# Zinc chaperone CobW (cobW) in Pseudomonas aeruginosa

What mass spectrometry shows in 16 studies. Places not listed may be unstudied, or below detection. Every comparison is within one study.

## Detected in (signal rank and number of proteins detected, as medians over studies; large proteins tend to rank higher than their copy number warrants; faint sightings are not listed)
- cultured cells; #760 of 2900 (12 studies, middle half 530 to 890)
- cultured cells (Pseudomonas aeruginosa with Pseudomonas phage phiKZ); #940 of 3000 (2 studies, 560 to 1300)
- cultured cells (Pseudomonas aeruginosa with Pseudomonas phage WCHPA-P1); #1800 of 3400 (1 study)

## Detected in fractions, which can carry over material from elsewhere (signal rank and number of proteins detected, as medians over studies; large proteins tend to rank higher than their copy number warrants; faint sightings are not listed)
- cultured cells, soluble fraction; #360 of 2200 (1 study)
- cultured cells, membranes; #1100 of 3600 (1 study)

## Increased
- nutrient-replete growth vs 48 h nitrogen starvation, in Pseudomonas aeruginosa UCBPP-PA14 cells in MOPS minimal medium: 2.5x (n=4)

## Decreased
- carbenicillin (4 h) vs untreated 4 h control, in Pseudomonas aeruginosa clinical isolate LESB58 grown in cation-adjusted Mueller-Hinton broth: 1.8x (n=4)